## TIP120 domain-containing protein (OsI_06001), Oryza sativa

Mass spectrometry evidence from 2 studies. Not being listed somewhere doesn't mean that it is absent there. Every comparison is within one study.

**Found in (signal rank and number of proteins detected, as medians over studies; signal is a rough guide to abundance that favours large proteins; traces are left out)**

leaf | rank 6400 of 10000 (1 study)

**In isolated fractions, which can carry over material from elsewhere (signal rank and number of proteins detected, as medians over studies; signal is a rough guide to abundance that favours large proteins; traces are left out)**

leaf sheath, plasma membrane | rank 300 of 1900 (1 study)
leaf, plasma membrane | rank 430 of 2000 (1 study)
etiolated seedling, plasma membrane | rank 400 of 1500 (1 study)